PF3D7_1205500 (E3 ubiquitin-protein ligase CHFR) in Plasmodium falciparum

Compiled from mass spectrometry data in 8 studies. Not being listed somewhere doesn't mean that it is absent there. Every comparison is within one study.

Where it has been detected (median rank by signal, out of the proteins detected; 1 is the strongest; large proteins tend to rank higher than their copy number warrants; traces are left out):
- gametocytes — rank 1100 of 4300 (1 study)
- stage V gametocytes — rank 930 of 2300 (1 study)
- cultured cells — rank 1300 of 3800 (2 studies, 380 to 2200)
- asexual blood stage (Plasmodium falciparum with Homo sapiens) — rank 1700 of 5900 (1 study)
- cultured cells (Plasmodium falciparum with Homo sapiens) — rank 1300 of 2600 (1 study)

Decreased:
- Plasmodium falciparum parasites in cultured human red blood cells, whole cell lysate | GID2 knockout vs wild type | 1.8-fold (n=5)
- Plasmodium falciparum gametocytes in cultured human red blood cells | GD1 knockout vs wild type, day 5 | 2.5-fold (n=5)

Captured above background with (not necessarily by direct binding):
- streptavidin pull-downs from Plasmodium falciparum PfPhIL1-BirA-GFP blood-stage parasites vs streptavidin pull-downs from Plasmodium falciparum 3D7 blood-stage parasites | PhIL1-BirA-GFP with biotin vs wild-type 3D7 with biotin | 2.7-fold (n=2)
- streptavidin pull-downs from Plasmodium falciparum NF54 gametocytes | Md1-TurboID with biotin vs Md1-TurboID without biotin | 2.4-fold (n=3)
- streptavidin pull-downs from Plasmodium falciparum 3D7-iGP stage III gametocytes grown in human erythrocytes | SPM3-BirA*-GFP pull-down vs parental control pull-down | 2.6-fold (n=3)